**Sus scrofa FUT8, Alpha-(1,6)-fucosyltransferase**

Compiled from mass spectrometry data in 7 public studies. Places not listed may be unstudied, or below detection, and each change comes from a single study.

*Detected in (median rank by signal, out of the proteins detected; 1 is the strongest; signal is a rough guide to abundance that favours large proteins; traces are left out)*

anterior pituitary cells	rank 590 of 6400 (1 study)
pancreatic ductal organoids	rank 1300 of 8300 (1 study)
sperm	rank 890 of 1700 (1 study)
ileum	rank 1500 of 3300 (1 study)
jejunum	rank 1900 of 3500 (1 study)
liver	rank 3500 of 5600 (1 study)
lung	rank 4200 of 6100 (1 study)

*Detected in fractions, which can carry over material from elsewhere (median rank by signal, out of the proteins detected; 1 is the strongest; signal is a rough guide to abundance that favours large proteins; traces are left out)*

gastric parietal cells, stimulation-associated vesicles	rank 210 of 2400 (1 study)